Title: rqt2, RQC trigger complex helicase rqt2, Schizosaccharomyces pombe

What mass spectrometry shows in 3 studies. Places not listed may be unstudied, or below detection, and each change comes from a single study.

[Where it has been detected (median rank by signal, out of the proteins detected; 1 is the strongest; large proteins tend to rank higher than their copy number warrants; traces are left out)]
- cultured cells: rank 1700 of 3000 (2 studies, 1500 to 1800)

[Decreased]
- phosphate-free medium for 12 h vs before starvation, in Schizosaccharomyces pombe whole-cell lysates: 1.5×
- phosphate-free medium for 24 h vs before starvation, in Schizosaccharomyces pombe whole-cell lysates: 2.1×